**DIAPH1 (Diaphanous related formin 1), Sus scrofa**

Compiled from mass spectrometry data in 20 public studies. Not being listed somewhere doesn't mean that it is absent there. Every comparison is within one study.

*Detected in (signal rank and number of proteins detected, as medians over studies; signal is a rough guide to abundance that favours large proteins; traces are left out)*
* anterior pituitary cells [#270 of 6400 (1 study)]
* peripheral blood mononuclear cells [#250 of 2800 (1 study)]
* IPEC-J2 cells (Sus scrofa with Salmonella enterica) [#220 of 2100 (1 study)]
* IPEC-J2 cells [#220 of 2000 (1 study)]
* lung lower lobe [#520 of 3200 (1 study)]
* lung upper lobe [#550 of 2900 (1 study)]
* endometrium [#800 of 5100 (1 study)]
* lung [#660 of 2800 (2 studies, 450 to 870)]
* pituitary gland [#1200 of 6400 (1 study)]
* airway leukocytes [#760 of 2400 (1 study)]
* pancreatic ductal organoids [#1400 of 8300 (1 study)]
* lung [#1200 of 4200 (2 studies, 900 to 1400)]
* pancreas [#1500 of 6500 (2 studies, 1100 to 1800)]
* granulosa cells [#1200 of 4300 (1 study)]
* cecum [#1200 of 3500 (1 study)]
* jejunum [#1300 of 3500 (1 study)]
* proximal colon [#1500 of 3500 (1 study)]
* skeletal muscle [#1500 of 3000 (1 study)]
* ileum [#1700 of 3300 (1 study)]
* right atrium [#2400 of 5200 (1 study)]
* left atrium [#2600 of 5200 (1 study)]
* kidney [#2000 of 3300 (1 study)]
* distal colon [#2000 of 3200 (1 study)]
* liver [#2700 of 5600 (1 study)]
* left ventricle [#2600 of 5000 (1 study)]
* right ventricle [#2700 of 5000 (1 study)]
* longissimus dorsi muscle [#3000 of 5100 (1 study)]

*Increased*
* longissimus dorsi muscle of large-body Lijiang pigs | 6 months vs 0 months old, large-body Lijiang pigs | 1.7× (n=3)